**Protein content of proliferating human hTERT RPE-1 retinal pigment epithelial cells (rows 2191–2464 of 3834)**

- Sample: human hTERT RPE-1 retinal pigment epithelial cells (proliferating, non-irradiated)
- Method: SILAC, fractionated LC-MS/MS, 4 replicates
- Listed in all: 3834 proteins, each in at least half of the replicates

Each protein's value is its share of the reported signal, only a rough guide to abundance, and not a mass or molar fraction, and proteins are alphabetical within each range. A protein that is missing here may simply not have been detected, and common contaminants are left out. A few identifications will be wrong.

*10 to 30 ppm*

- ABHD10
- ACAA2
- ACACA
- ACOT7
- ADISSP
- AFAP1
- AK1
- ALAD
- ALDH2
- APOBEC3B
- ARFIP2
- ARHGAP22
- ARHGEF10
- ARMC9
- ASCC2
- ATG4B
- ATP6V0A1
- ATP6V1F
- AXL
- BCAP31
- BCAR1
- BET1L
- BLMH
- BORCS5
- BRD3/BRD4
- C1orf198
- CAB39
- CDK6
- CEBPZ
- CHCHD2/CHCHD2P9
- CISD2
- CLPP
- CNOT2
- CNOT9
- COA6
- COG4
- COMMD2
- COMMD3
- CRIP2
- CTNNBL1
- CTR9
- CUL5
- CWF19L1
- DAG1
- DDX27
- DDX47
- DDX56
- DHFR
- DIAPH1
- DIS3L2
- DLGAP4
- DNAAF5
- DNAJB12
- DNASE2
- DPH5
- DPY19L1
- DPYD
- DYNLL1
- DYNLT3
- EDC3
- EHBP1L1
- EHD3
- EIF2B1
- EIF2B5
- ELMO2
- ELOVL1
- ELP2
- EMC2
- ENSA
- EPM2AIP1
- EPS8L2
- EVI5
- EXOC4
- EXOC5
- FAS
- FBLIM1
- FBXL18
- FGF2
- FKBP15
- FKBP8
- FLOT2
- FXN
- GAK
- GAR1
- GATD3
- GBP1
- GIT2
- GLB1
- GLRX5
- GMPPA
- GNL2
- GOLGA5
- GPHN
- GRPEL1
- GRWD1
- GSK3A
- GSKIP
- GTF2F1
- GTF3C1
- HDAC1
- HDAC7
- HHIP
- HINT2
- HSPA13
- IAH1
- IK
- IPO11
- ISOC1
- KIAA1671
- KLC2
- KLC4
- LACTB2
- LAMP2
- LANCL2
- LCLAT1
- LDLR
- LMCD1
- LSM8
- LTN1
- LYAR
- M6PR
- MAGED1
- MAGED2
- MAN2B1
- MAPKAPK2
- MARCHF5
- ME2
- MEPCE
- MGST3
- MICAL2
- MKRN2
- MOB1A/MOB1B
- MORF4L2
- MRPL12/SLC25A10
- MRPL13
- MRPL21
- MRPL4
- MRPS34
- MRPS5
- NAV1
- NCBP2
- NCOR2
- NFIC
- NIF3L1
- NNMT
- NOC3L
- NPC1
- NSFL1C
- NUF2
- NUMB
- NUP35
- NUP37
- NUP58
- NXF1
- OGFR
- OPTN
- OSTF1
- OTUD6B
- PAF1
- PANK4
- PAPOLA/PAPOLB
- PARN
- PARVA
- PDHA1
- PDIA5
- PDS5B
- PHAX
- PIGS
- PIK3C3
- PLBD2
- PLRG1
- PMM1
- POLA2
- POLR1D
- POLR2C
- POLR2I
- PPIL3
- PPM1A
- PPP1R2B/PPP1R2
- PPP2R5D
- PPP4R1
- PRC1
- PREB
- PRPS2
- PSMB3
- PSPH
- PTGES2
- PTPN14
- PTRH2
- PUS7
- PYCR2
- RAB10
- RAB9A
- RABEPK
- RABGEF1
- RABIF
- RALA
- RAP1A
- RAVER1
- RBM27
- RBM8A
- RBMS2
- REPS1
- REXO2
- RNF126
- RNF181
- ROCK1
- RPL23A
- RPS29
- RRP15
- SCAF11
- SCP2
- SCRIB
- SELENOS
- SETD7
- SF3A2
- SH3BGRL3
- SLC25A3
- SLC38A10
- SLC4A7
- SMARCE1
- SMNDC1
- SMPD4
- SMURF2
- SNRPB2
- SORBS3
- SORD
- SPATS2
- SPIN1
- SRPK1
- SRXN1
- STAT2
- STIM1
- STXBP3
- TBCC
- TCF25
- THYN1
- TMED1
- TMED4
- TMEM106B
- TMEM165
- TMF1
- TNS1
- TOMM20
- TPX2
- TRIM16
- TRIP13
- TRUB1
- TSC22D1
- TSFM
- TUBGCP3
- TXLNG
- UBE2E2/UBE2E3
- UBE2T
- UBE3A
- UBR1
- UBTF
- UCK2
- UFC1
- UNC119B
- UTP3
- VPS26B
- VRK1
- VTI1B
- WASHC2C
- WASHC4
- WDR5
- WLS
- YAP1
- YES1
- ZC3H7B
- ZNF598
- ZNRD2
- ZPR1